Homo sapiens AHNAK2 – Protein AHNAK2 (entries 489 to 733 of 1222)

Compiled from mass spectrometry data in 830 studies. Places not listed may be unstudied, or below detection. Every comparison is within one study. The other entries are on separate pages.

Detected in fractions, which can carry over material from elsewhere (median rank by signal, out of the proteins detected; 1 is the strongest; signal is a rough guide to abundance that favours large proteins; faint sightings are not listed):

- RPE1 cells, chromatin — rank 29 of 4600 (1 study)
- PC-3 cells, membranes — rank 64 of 4600 (1 study)
- A549 cells, early endosomes (Homo sapiens with Influenza A virus) — rank 120 of 7400 (1 study)
- keratinocytes, integrin adhesion complexes — rank 55 of 1500 (1 study)
- iPSC-derived astrocytes, extracellular vesicles (Homo sapiens with JC polyomavirus) — rank 92 of 3600 (1 study)
- skin, soluble ECM extract — rank 43 of 700 (1 study)
- iPSC-derived astrocytes, extracellular vesicles — rank 100 of 3600 (1 study)
- pancreatic cancer cell lines, cell surface — rank 110 of 3600 (1 study)
- hippocampus, lysis buffer extract — rank 130 of 4300 (1 study)
- spinal cord, synaptoneurosomes — rank 150 of 5500 (1 study)
- retina, RIPA buffer extract — rank 150 of 4600 (1 study)
- cancer-associated myofibroblasts, culture medium — rank 78 of 1000 (1 study)
- hippocampus, RIPA buffer extract — rank 170 of 4200 (1 study)
- hippocampus, extracellular vesicles — rank 98 of 870 (1 study)
- retina, lysis buffer extract — rank 230 of 4400 (1 study)
- metastatic melanoma tissue, extracellular vesicles — rank 270 of 6000 (1 study)
- RPE1 cells, DNA-protein cross-links — rank 180 of 2200 (1 study)
- iPSC-derived astrocytes, culture medium — rank 220 of 3100 (1 study)
- cerebral cortex, synaptoneurosomes — rank 360 of 5400 (1 study)
- A549 cells, late endosomes (Homo sapiens with Influenza A virus) — rank 460 of 7200 (1 study)
- skin, amyloid fibril extract — rank 240 of 1900 (1 study)
- HBEC34-KT cells, culture medium — rank 240 of 1400 (1 study)
- U2OS cells, mitochondria — rank 300 of 2100 (1 study)
- MDA-MB-231 cells, extracellular vesicles — rank 340 of 2000 (1 study)
- keratinocytes, culture medium — rank 310 of 1600 (1 study)
- BxPC-3 cells, culture medium — rank 390 of 2600 (1 study)
- ASC52telo cells, extracellular vesicles — rank 470 of 3700 (1 study)
- carotid atherosclerotic plaque, extracellular vesicles — rank 250 of 900 (1 study)
- glioblastoma cells, mitochondria-associated membranes — rank 720 of 7500 (1 study)
- PANC-1 cells, culture medium — rank 400 of 2200 (2 studies, 340 to 460)
- N/TERT keratinocytes, cell surface — rank 460 of 2800 (1 study)
- myotubes, culture medium — rank 440 of 2500 (1 study)
- foreskin fibroblasts, cytoplasm — rank 680 of 5900 (1 study)
- cancer-associated fibroblasts, culture medium — rank 600 of 4100 (1 study)
- brain microvascular endothelial cells, culture medium — rank 380 of 1700 (1 study)
- U2OS cells, microtubule-enriched residue — rank 510 of 2800 (1 study)
- BEAS-2B cells, nucleus — rank 610 of 3600 (1 study)
- A549 cells, culture medium — rank 550 of 2900 (2 studies, 340 to 760)
- adipocytes, mitochondria — rank 460 of 2000 (1 study)
- aorta, heparin cation exchange peak — rank 450 of 1900 (1 study)
- H2228 cells, culture medium — rank 380 of 1300 (1 study)
- PANC-1 cells, extracellular vesicles — rank 530 of 2500 (1 study)
- colorectal cancer cell lines, culture medium — rank 710 of 4100 (1 study)
- NCI-H358 cells in decellularized lung scaffold, extracellular matrix extract (Homo sapiens with Rattus norvegicus) — rank 620 of 3000 (1 study)
- iPSC-derived cardiac fibroblast matrix, decellularized extracellular matrix — rank 870 of 5700 (1 study)
- white matter, extracellular vesicles — rank 690 of 3500 (1 study)
- bronchial epithelial cells, mucus — rank 780 of 4000 (1 study)
- fibroblasts, cytosol — rank 1000 of 6100 (1 study)
- lung cancer cell lines, culture medium — rank 880 of 4100 (1 study)
- fibroblasts, organelles (Homo sapiens with Murine respirovirus) — rank 1100 of 6700 (1 study)
- nasal epithelial cells, mucus — rank 880 of 4000 (1 study)
- pancreatic cancer cell lines, culture medium — rank 910 of 4100 (1 study)
- H1299 cells, nuclear inclusions — rank 820 of 3300 (1 study)
- fibroblasts, cytosol (Homo sapiens with Murine respirovirus) — rank 1100 of 5900 (1 study)
- fibroblasts, organelles — rank 1200 of 6700 (1 study)
- NCI-H358 tumoroids, extracellular matrix extract — rank 730 of 2500 (1 study)
- pancreatic cancer cell lines, nucleus — rank 830 of 2800 (1 study)
- fibroblasts, nucleus — rank 1600 of 6600 (1 study)
- fibroblasts, nucleus (Homo sapiens with Murine respirovirus) — rank 1700 of 6600 (1 study)
- engineered vascular tissue, soluble extract — rank 2100 of 8100 (1 study)
- angular gyrus, sarkosyl-insoluble fraction — rank 2200 of 7500 (1 study)

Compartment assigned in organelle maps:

- plasma membrane (UniProt gives nucleus) — HFFF2 cells, HEK293 cells, iNeurons, CFBE41o- cells, A549 cells
- nucleosol — HCC827 cells, NCI-H322 cells

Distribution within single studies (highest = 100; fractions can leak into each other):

- biliary tract cancer cell lines 100, thyroid cancer cells 75, upper aerodigestive tract cancer cell lines 65, central nervous system cancer cell lines 65, down to haematopoietic and lymphoid cancer cell lines 6
- HCC1143 cells 100, HCC38 cells 27, MDA-MB-157 cells 27, SUM149PT cells 21, down to MCF7 cells 10
- SUM185PE cells 100, BT-549 cells 73, MDA-MB-231 cells 68, HCC1937 cells 50, down to MDA-MB-453 cells 27
- foreskin fibroblasts 100, induced pluripotent stem cells 7, embryoid bodies 6
- foreskin fibroblasts 100, embryoid bodies 23, embryonic stem cells 18
- foreskin fibroblasts 100, embryoid bodies 22, embryonic stem cells 21
- ACHN cells 100, Caki-2 cells 14, A-498 cells 8, ECRF24 cells 3, down to Caki-1 cells 3
- SU.86.86 cells 100, KYSE-270 cells 16, COR-L24 cells 3
- foreskin fibroblasts 100
- fractions of trophectoderm stem cells: whole 100, extracellular vesicles 17
- CAL-33 cells 100, Jurkat cells 50, SK-N-AS cells 42, HEK293T cells 32
- RPE1 cells 100, U2OS cells 78, HCT116 cells 11, HEK293T cells 6
- SNU-387 cells 100, HLE cells 57, HLF cells 36, SNU-182 cells 34, down to HepG2 cells 11
- BLM cells 100, NCI-H1975 cells 90, SK-MEL-147 cells 74, NCI-H2030 cells 68, down to MCF7 cells 4
- SW1990 cells 100, PANC-1 cells 44, AsPC-1 cells 38, HPAC cells 21, down to Panc 10.05 cells 3
- A549 cells 100, GAMG cells 80, U2OS cells 51, RKO cells 1, down to HEK293 cells 1
- NCI-H1975 cells culture medium 100, NCI-H23 cells culture medium 37, NCI-H1437 cells culture medium 21
- GIN31 cells 100, GIN8 cells 36, astrocytes 19
- GIN31 cells membranes 100, GIN8 cells membranes 38, astrocytes membranes 13, GIN28 cells membranes 5
- PANC-1 cells 100, PANC-1 and stellate cell co-culture 82, pancreatic stellate cells 13
- PANC-1 cells 100, PANC-1 and stellate cell co-culture 76, pancreatic stellate cells 4
- SK-OV-3 cells 100, JHOC-5 cells 53, CaOV3 cells 13, ES-2 cells 10, down to KURAMOCHI cells 5
- MCF10A cells 100, BT-549 cells 16, MDA-MB-231 cells 10

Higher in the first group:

- 6 Gy irradiation (48 h) vs untreated, in PBRM1 knockout cells [human 1BR3-hTERT immortalized fibroblasts]: 1.3-fold (n=2)
- long-term zinc treatment vs untreated [human 22Rv1 prostate cancer cells]: 10-fold (n=3)
- vemurafenib (24 h) vs untreated [human A375 melanoma cells]: 2.8-fold (n=3)
- gefitinib (48 h) vs untreated, both with control siRNA [human A431 epidermoid carcinoma cells]: 1.6-fold (n=3)
- gefitinib (48 h) vs untreated, both with BCL6 siRNA [human A431 epidermoid carcinoma cells]: 1.4-fold (n=3)
- bleomycin (60 ug/mL, 72 h) vs DMSO control [human A549 lung adenocarcinoma cells]: 1.7-fold (n=5)
- dexamethasone (1 µM, 48 h) vs untreated [human A549 lung adenocarcinoma cells]: 1.5-fold (n=4)
- cisplatin vs dimethylformamide vehicle [human A549 lung carcinoma cells]: 1.8-fold (n=5)
- osteogenic induction for 14 days vs growth medium (day 0), mock control cells [human ASC/TERT1 adipose-derived mesenchymal stem cells carrying an empty vector]: 2.2-fold (n=3)
- osteogenic induction for 14 days vs growth medium (day 0), control shRNA cells [human ASC/TERT1 adipose-derived mesenchymal stem cells carrying a control shRNA vector]: 1.7-fold (n=3)
- 50 µM morphine (24 h) vs untreated [extracellular vesicles released by primary human brain microvascular endothelial cells grown in culture]: 2.8-fold (n=3)
- siRNA vs scrambled control siRNA [differentiated brown adipocytes cultured from human supraclavicular adipose tissue]: 1.5-fold (n=4)
- hESC-macrophage engraftment vs no macrophages, day 3 [engineered cardiac microtissues from human embryonic stem cell-derived cardiomyocytes and fibroblasts]: 2.4-fold (n=7)
- cortical organoids (IDMA medium) vs undifferentiated iPSCs [10-week cortical organoids differentiated from human induced pluripotent stem cells vs human induced pluripotent stem cells (UCLiOO017-A-1 line)]: quantified only in IDMA organoid (n=3)
- Torin plus ATR inhibitor vs Torin alone [cultured human cells (FamC set)]: 1.5-fold (n=4)
- Torin plus ATR inhibitor vs Torin alone [cultured human cells (FamB set)]: 1.6-fold (n=4)
- STM METTL3 inhibitor vs DMSO [cultured human cells]: 1.3-fold (n=4)
- conversion into adipocyte-like cells vs non-converted fibroblasts [normal human dermal fibroblasts cultured in vitro]: 2.1-fold (n=6)
- cerebral amyloid angiopathy vs non-demented controls (Braak 0-3) [frontal cortex tissue homogenates from human donors]: 1.5-fold (n=5)
- 5 µM FRB44 vs untreated [patient-derived GNS166 glioma stem cells cultured as adherent neural stem cell cultures]: 1.7-fold (n=4)
- 5 µM FRB56 vs untreated [patient-derived GNS166 glioma stem cells cultured as adherent neural stem cell cultures]: 1.7-fold (n=4)
- YRDC knockdown vs control knockdown, both in high threonine medium [human GSC456 glioblastoma stem cells]: 1.5-fold (n=4)
- conditioned medium from UVA-irradiated NHEK vs from non-irradiated NHEK [human HaCaT keratinocyte cell line]: 3.8-fold (n=7)
- chloroquine vs untreated [human Hap1 cells]: 3-fold (n=2)
- TGFB1 (10 ng/mL, 48 h) vs untreated [human HCCLM3 hepatocellular carcinoma cells]: 3.6-fold (n=3)
- 40 µM berberine vs DMSO control [human HCT116 colon cancer cells]: quantified only in 40 µM berberine (n=3, technical repeats)
- ATP5F1B knockout vs wild type [human HEK293 cells]: 2.5-fold (n=3)
- chronic heat stress 39 °C for 4 days vs 37 °C, wild type [human HEK293T cells]: 2-fold (n=3)
- chronic heat stress 39 °C for 4 days vs 37 °C, Hsp90α knockout [human HEK293T cells]: 1.5-fold (n=3)
- chronic heat stress 39 °C for 4 days vs 37 °C, Hsp90β knockout [human HEK293T cells]: 2.1-fold (n=3)
- Torin2 (24 h) vs DMSO [human HMC3 microglial cells]: 1.8-fold (n=3)
- LYN knockout vs wild type [secreted proteins in serum-free conditioned medium of human HS-5 bone marrow stromal cells]: 7.6-fold (n=3)
- PHD2 and GSTP1 double knockout vs control [human HT29 colorectal cancer cells]: 2.6-fold (n=3)
- 25 µM mitragynine (24 h) vs DMSO vehicle [human HT-29 colorectal adenocarcinoma cells]: 2.3-fold (n=5)
- 50 µM mitragynine (24 h) vs DMSO vehicle [human HT-29 colorectal adenocarcinoma cells]: 2.8-fold (n=5)
- replicative senescent vs proliferative [NP-40-insoluble fraction of human IMR90 lung fibroblasts]: 1.6-fold (n=4)
- replicative senescent vs proliferative, both ATP-supplemented [NP-40-insoluble fraction of human IMR90 lung fibroblasts]: 1.7-fold (n=4)
- replicative senescent vs proliferative [NP-40-soluble fraction of human IMR90 lung fibroblasts]: 1.7-fold (n=4)
- replicative senescent vs proliferative, both ATP-supplemented [NP-40-soluble fraction of human IMR90 lung fibroblasts]: 1.6-fold (n=4)
- replicative senescent vs proliferative [total lysate of human IMR90 lung fibroblasts]: 1.9-fold (n=4)
- replicative senescence vs proliferative cells [human IMR90 lung fibroblasts]: 1.6-fold (n=4)
- replicative senescence vs proliferative [human IMR90 lung fibroblasts]: 1.7-fold (n=4)
- replicative senescence vs proliferative, both treated with 8 uM Bortezomib for 4 h [human IMR90 lung fibroblasts]: 1.6-fold (n=4)
- Ngn2-induced neurons (18 days) vs hiPSCs [human hiPSC-derived Ngn2-induced neurons vs human hiPSCs]: 9.8-fold (n=2)
- day 2 vs day 0 of neuronal differentiation [H9 human embryonic stem cells differentiating into induced neurons by NGN2 induction]: 1.5-fold (n=2)
- day 8 vs day 0 of neuronal differentiation [H9 human embryonic stem cells differentiating into induced neurons by NGN2 induction]: 1.4-fold (n=2)
- day 10 vs day 0 of neuronal differentiation [H9 human embryonic stem cells differentiating into induced neurons by NGN2 induction]: 1.6-fold (n=2)
- day 12 vs day 0 of neuronal differentiation [H9 human embryonic stem cells differentiating into induced neurons by NGN2 induction]: 1.6-fold (n=2)
- passage 0 vs day 17 of differentiation [human induced pluripotent stem cells differentiated into keratinocytes in culture]: 3.6-fold (n=5)
- day 28 of neuronal differentiation vs undifferentiated iPSCs [human KOLF2.1J iPSCs differentiated into neurons in culture]: 1.6-fold (n=5)
- day 4 of differentiation vs day 0 iPSCs [human Ff-I01 iPSCs differentiated into hepatocyte-like cells in 2D culture]: 2-fold (n=2)
- day 11 of differentiation vs day 0 iPSCs [human Ff-I01 iPSCs differentiated into hepatocyte-like cells in 2D culture]: 3.1-fold (n=3)
- day 13 of differentiation vs day 0 iPSCs [human Ff-I01 iPSCs differentiated into hepatocyte-like cells in 2D culture]: 5.9-fold (n=3)
- day 17 of differentiation vs day 0 iPSCs [human Ff-I01 iPSCs differentiated into hepatocyte-like cells in 2D culture]: 2.5-fold (n=2)
- erdafitinib-resistant vs parental [human JMSU1 bladder cancer cells]: 1.7-fold (n=3)
- chronic BRAF-inhibitor resistant vs parental, both DMSO-treated [human K029A melanoma cells]: 3.9-fold (n=3)
- PUM2 siRNA vs non-targeting siRNA [human KGN granulosa tumor cells]: 1.7-fold (n=3)
- differentiation day 2 (48 h) vs proliferating myoblasts (day -1) [immortalized human KM155C25 skeletal muscle satellite cells]: 1.3-fold (n=3)
- differentiation day 3 (72 h) vs proliferating myoblasts (day -1) [immortalized human KM155C25 skeletal muscle satellite cells]: 1.8-fold (n=3)
- differentiation day 4 (96 h) vs proliferating myoblasts (day -1) [immortalized human KM155C25 skeletal muscle satellite cells]: 1.6-fold (n=3)
- lung tumor vs normal tumor-adjacent tissue [lung tissue of non-small cell lung cancer patients]: 1.9-fold (n=25)
- CL1-5 cell line vs CL1-0 cell line [membrane proteins from human lung adenocarcinoma cell lines]: quantified only in CL1-5 (n=3)
- TGF-β1 (10 days) vs untreated [human MCF10A cells]: 2.2-fold (n=2)
- PLXNB2 siRNA knockdown vs control siRNA, both as clusters [human MDA-MB-231 breast cancer cells]: 1.7-fold (n=3)
- palbociclib (7 days) vs DMSO, in serum-containing medium [human MDA-MB-231 breast cancer cells]: 2.4-fold (n=2)
- palbociclib (7 days) vs DMSO, serum-free medium for the last 24 h [human MDA-MB-231 breast cancer cells]: 2.1-fold (n=3)
- palbociclib (7 days) vs DMSO [serum-free culture medium of human MDA-MB-231 breast cancer cells]: 1.5-fold (n=3)
- radioresistant vs parental (radiosensitive) [human MDA-MB-231 triple-negative breast cancer cells]: 14-fold (n=3)
- day 10 vs day 1 of differentiation, without IGF1 [primary human myotubes differentiated in culture from skeletal muscle myoblasts in serum-free medium]: 1.6-fold (n=4)
- IFN-γ (48 h) vs no IFN-γ, both with PTP4A1 siRNA [human NCI-H1944 lung adenocarcinoma cells]: 1.4-fold (n=3)
- TGF-beta (24 h) vs unstimulated [human NCI-H1975 lung carcinoma cells]: 1.9-fold (n=3)
- day 21 neural stem cells vs day 0 iPSCs [3D neural stem cell spheroids derived from human SBAD2 iPSCs by neural induction vs human SBAD2 induced pluripotent stem cells]: quantified only in D21 control (n=5)
- pancreatic ductal adenocarcinoma vs normal [formalin-fixed paraffin-embedded pancreas tissue from people]: 5.3-fold (n=9)
- 500 nM brequinar (7 days) vs DMSO [human PaTu-8902 pancreatic cancer cells]: 1.7-fold (n=3)
- 5 uM brequinar (7 days) vs DMSO [human PaTu-8902 pancreatic cancer cells]: 2.1-fold (n=3)
- day 3 vs day 0 of neuronal induction, 2D culture [human ReNcell neural stem cells differentiated into neurons]: 1.4-fold (n=2)
- 48 h after enzymatic dissociation vs undissociated monolayer [human induced pluripotent stem cell-derived retinal pigment epithelium monolayers]: 2.1-fold (n=3)
- vemurafenib-resistant vs vemurafenib-sensitive parental cells [human RKO colon carcinoma cells]: 2.1-fold (n=7)
- RAB18 knockout vs wild type [human RPE1 cells]: 1.6-fold (n=3)
- KSFM vs MEM culture medium in RWPE-1 cells [human RWPE-1 benign prostate epithelial cells]: 1.5-fold (n=3)
- retinoic acid in 10% FBS for 6 days vs undifferentiated [human SH-SY5Y neuroblastoma cells]: 2.4-fold (n=3)
- CDS2 knockout vs control sgRNA [human SK-MEL-2 melanoma cells]: 2-fold (n=4)
- MZ1-resistant vs parental [human SUM159 breast cancer cells]: 3-fold (n=4)
- hypoxia vs normoxia, both at pH 7.4 [human SW1222 colorectal cancer cells]: 2.8-fold (n=3)
- hypoxia vs normoxia, both at pH 6.4 [human SW1222 colorectal cancer cells]: 3.4-fold (n=3)
- acidic pH 6.4 vs pH 7.4, both in hypoxia [human SW1222 colorectal cancer cells]: 1.9-fold (n=3)
- PMA-differentiated M0 macrophages vs undifferentiated THP-1 monocytes [PMA-differentiated human THP-1 macrophages vs human THP-1 cells]: quantified only in M0 (n=3)
- BAP1 overexpression vs control [trophoblast organoids derived from human trophoblast stem cells]: quantified only in Organoid BAP1-OE (n=3)
- prostratin vs untreated [human U1 promonocytic cells latently infected with HIV-1]: 1.9-fold (n=3)
- laminar shear stress vs static [human umbilical vein endothelial cells (HUVEC) cultured under flow or static conditions]: 2.1-fold (n=4)
- TBXT-inhibiting DARPin D4 vs control DARPin E3_5, both with non-targeting sgRNA [human UM-Chor1 chordoma cells expressing Cas9]: 2-fold (n=3)
- TBXT-inhibiting DARPin D4 vs control DARPin E3_5, both with IGFBP3 knockout [human UM-Chor1 chordoma cells expressing Cas9]: 2-fold (n=3)
- FLCN-deficient vs FLCN-reconstituted [human UOK257 renal carcinoma cells]: 4.2-fold (n=2)
- TA shRNA knockdown vs no knockdown, both with doxycycline for 9 days [human WaGa Merkel cell carcinoma cells]: 1.5-fold (n=3)
- aging vs control [human WI-38 fibroblast cells]: 1.5-fold
- miR-141 overexpression vs scrambled control [human WPMY-1 prostate stromal cells]: 7.3-fold (n=3)

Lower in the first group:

- 22Rv1 prostate cancer cells vs benign RWPE-1 cells, both in MEM [human 22Rv1 prostate cancer cells vs human RWPE-1 benign prostate epithelial cells]: 4.5-fold (n=3)
- dBET6-resistant vs parental [human A1847 ovarian cancer cells]: 2.4-fold (n=4)
- thalidomide-degrader-resistant vs parental [human A1847 ovarian cancer cells]: 2.7-fold (n=4)
- adipogenic differentiation (14 days) vs undifferentiated [human bone marrow-derived mesenchymal stromal cells expanded in culture]: 4-fold (n=5)
- BT-549 triple-negative breast cancer cells vs non-tumorigenic MCF-10A cells [human BT-549 breast cancer cells vs human MCF-10A breast epithelial cells]: 6.3-fold (n=9)
- SARS-CoV-2 infection (24 h) vs mock [human Calu-3 cells]: 1.5-fold (n=3)
- alpha variant SARS-CoV-2 (7 days) vs not infected [human Calu-3 lung adenocarcinoma cells]: 1.4-fold (n=3)
- IKKα knockout vs wild type [human colorectal cancer patient-derived organoid cells]: quantified only in Wild type (n=3)
- everolimus vs DMSO [CT5-3hTERT cancer-associated fibroblast spheroids]: 1.8-fold (n=3)
- omipalisib vs DMSO [CT5-3hTERT cancer-associated fibroblast spheroids]: 1.7-fold (n=3)
- FBL knockdown vs scrambled control, 48 h [cultured human cells]: 2-fold (n=3)
- FBL knockdown vs scrambled control, 96 h [cultured human cells]: 1.8-fold (n=3)
- leader vs follower subpopulation [conditioned medium of human H1299 leader subpopulation cells vs conditioned medium of human H1299 follower subpopulation cells]: 2.6-fold (n=4)
- 30 days of differentiation vs undifferentiated stem cells [human neocortex-derived neuroepithelial stem cell cultures]: 7.5-fold (n=3)
- 60 days of differentiation vs undifferentiated stem cells [human neocortex-derived neuroepithelial stem cell cultures]: 3-fold (n=3)
- 120 days of differentiation vs undifferentiated stem cells [human neocortex-derived neuroepithelial stem cell cultures]: 2-fold (n=2)
- rosiglitazone vs solvent control [adipocytes differentiated in culture from stromal vascular fraction cells of human subcutaneous adipose tissue]: 1.7-fold (n=7)
- toxic epidermal necrolysis vs healthy skin [pan-cytokeratin-positive keratinocytes laser-microdissected from FFPE skin biopsies of people]: 2.2-fold (n=5)
- active eosinophilic esophagitis vs controls without active disease [esophageal biopsies from people]: 1.8-fold (n=15)
- Barrett's esophagus vs normal esophagus [esophageal biopsies from humans]: 22-fold (n=5)
- HSV-1 infection 72 h vs 0 h [human gingival fibroblasts cultured in vitro]: 1.6-fold (n=3)
- TNF-α (10 ng/ml) vs untreated [human HaCaT keratinocytes]: 1.6-fold (n=6)
- BRG1 knockout after 8 months vs early time point [human HCT116 colorectal cancer cells]: 1.8-fold (n=2)
- chronic heat stress 39 °C for 1 day vs 37 °C, wild type [human HEK293T cells]: 2.1-fold (n=3)
- MG132 vs DMSO in complete medium [human HEK293T cells]: 2.3-fold (n=4)
- MLN4924 vs DMSO in complete medium [human HEK293T cells]: 3-fold (n=4)
- MG132 vs DMSO in cysteine-free medium [human HEK293T cells]: 2.6-fold (n=4)
- MLN4924 vs DMSO in cysteine-free medium [human HEK293T cells]: 2.2-fold (n=4)
- testosterone, follistatin and myokine cocktail combined vs untreated [human embryonic stem cell-derived skeletal muscle myotubes (GENEA016 line) differentiated in culture]: 1.7-fold (n=3)
- PSTK knockout vs wild type [human HT-1080 cells]: 3.2-fold (n=5)
- PSTK knockout vs wild type, both treated with BSO [human HT-1080 cells]: 4.1-fold (n=5)
- iPSC 201B7 vs parental dermal fibroblasts [human induced pluripotent stem cells 201B7 vs human dermal fibroblasts HDF1388 in culture]: quantified only in Fibroblasts (n=3)
- lesional vs non-lesional skin of psoriasis patients [laser-microdissected inner epidermis (excluding stratum corneum) of human skin biopsies]: 2-fold (n=8)
- lesional psoriasis skin vs healthy control skin [laser-microdissected inner epidermis (excluding stratum corneum) of human skin biopsies]: 2.2-fold (n=8)
- JC polyomavirus infection (day 21) vs mock infection [small extracellular vesicles from the supernatant of human iPSC-derived astrocytes]: 1.6-fold (n=4)
- JC polyomavirus infection (day 28) vs mock infection [small extracellular vesicles from the supernatant of human iPSC-derived astrocytes]: 1.9-fold (n=4)
- TNFα and IL-1β stimulation (14 days) vs unstimulated [small extracellular vesicles from the supernatant of human iPSC-derived astrocytes]: 2.2-fold (n=5)
- pro-fibrotic conditions (no bFGF, higher seeding density) vs control (bFGF) [decellularized extracellular matrix deposited by iPSC-derived cardiac fibroblasts]: 2.4-fold (n=3)
- basal-out suspension culture vs Matrigel culture, both in differentiation medium for 6 days [human jejunal enteroids derived from adult stem cells]: 22-fold (n=4)
- apical-out suspension culture vs Matrigel culture, both in differentiation medium for 6 days [human jejunal enteroids derived from adult stem cells]: 7.9-fold (n=4)
- pitavastatin plus GGPP vs pitavastatin alone, in BRAF-inhibitor resistant cells [human K029A melanoma cells]: 1.3-fold (n=3)
- 50 µM forskolin (24 h) vs ethanol solvent control [human KGN granulosa tumor cells]: 1.9-fold (n=3)
- hepatocellular carcinoma vs intrahepatic cholangiocarcinoma on normal liver [fresh-frozen tumour tissue from patients with liver or bile duct cancers]: 2.2-fold (n=6)
- LNCaP prostate cancer cells vs benign RWPE-1 cells, both in MEM [human LNCaP prostate cancer cells vs human RWPE-1 benign prostate epithelial cells]: 12-fold (n=3)
- large cell neuroendocrine carcinoma vs adenocarcinoma [early-stage non-small cell lung cancer tumours]: 1.9-fold (n=10)
- Melbourne Medium vs conventional DMEM, both in 2D culture [human MDA-MB-231 breast cancer cells]: 1.6-fold (n=4)
- actinomycin D (18 h) vs untreated [human MDA-MB-231 breast cancer cells]: 1.5-fold (n=5)
- MDA-MB-231 triple-negative breast cancer cells vs non-tumorigenic MCF-10A cells [human MDA-MB-231 breast cancer cells vs human MCF-10A breast epithelial cells]: 9.6-fold (n=9)
- CD44 siRNA knockdown vs control [human MDA-MB-468 breast cancer cells]: 1.3-fold (n=3)
- doxycycline-induced EWSR1-FLI1 knockdown vs untreated [human MHH-ES-1 Ewing sarcoma cells with doxycycline-inducible EWSR1-FLI1 shRNA]: 1.6-fold (n=3)
- MMP15 siRNA vs control siRNA [conditioned medium of human MIA PaCa-2 cells]: 1.6-fold (n=3)
- crenolanib plus HPI-1 combination vs DMSO control [human MOLM-14 acute myeloid leukemia cells]: 1.7-fold (n=3)
- ALKAL2 with lorlatinib vs ALKAL2 alone, 24 h [human NB1 neuroblastoma cells]: 1.4-fold (n=2)
- long-term zinc treatment vs untreated [human PC-3 prostate cancer cells]: 3-fold (n=3)
- day 8 vs day 0 of neuronal induction, 3D culture [human ReNcell neural stem cells differentiated into neurons]: 1.5-fold (n=2)
- day 18 vs day 0 of neuronal induction, 3D culture [human ReNcell neural stem cells differentiated into neurons]: 1.4-fold (n=2)
- rosiglitazone vs DMSO (8 days) [in vitro differentiated human SGBS adipocytes]: 2.5-fold (n=3)
- 10 µM TBBPS vs DMSO (8 days) [in vitro differentiated human SGBS adipocytes]: 1.6-fold (n=4)
- 10 µM TCBPS vs DMSO (8 days) [in vitro differentiated human SGBS adipocytes]: 3.9-fold (n=4)
- lesional vs normally looking skin of psoriasis patients [skin biopsies of human volunteers and psoriasis patients]: 3.8-fold (n=5)
- 2 days after wounding vs 1 day after wounding [full-thickness skin biopsies from leg wounds of healthy older adults]: 1.5-fold (n=14)
- 7 days after wounding vs 1 day after wounding [full-thickness skin biopsies from leg wounds of healthy older adults]: 1.6-fold (n=14)